**RAB32, Ras-related protein Rab in Gallus gallus**

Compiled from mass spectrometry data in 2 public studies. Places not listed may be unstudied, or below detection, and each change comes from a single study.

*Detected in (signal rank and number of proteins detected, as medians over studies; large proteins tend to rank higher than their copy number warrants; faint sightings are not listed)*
- midbrain — rank 3500 of 5800 (1 study)

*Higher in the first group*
- chondrogenic micromass cultures from chicken embryonic limb bud chondroprogenitor cells; day 15 vs day 1 of chondrogenic culture: 3.7x (n=3)
- chondrogenic micromass cultures from chicken embryonic limb bud chondroprogenitor cells; day 6 vs day 1 of chondrogenic culture: 2.2x (n=3)